# CELE_Y105E8B.9, Beta-glucuronidase, Caenorhabditis elegans [Q95Q32]

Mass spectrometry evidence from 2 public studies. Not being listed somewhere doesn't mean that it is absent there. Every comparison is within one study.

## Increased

added Hsp17 vs no added chaperone — soluble fraction of lysate from non-synchronized hsp-17 deletion Caenorhabditis elegans heated at 37 °C — 1.5-fold (n=4)
added Sip1 vs no added chaperone — soluble fraction of lysate from non-synchronized hsp-17 deletion Caenorhabditis elegans heated at 37 °C — 2.2-fold (n=4)

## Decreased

cisplatin (300 ug/ml, 6 h) vs untreated — 1-day-old adult Caenorhabditis elegans wild-type worms — 1.4-fold (n=4)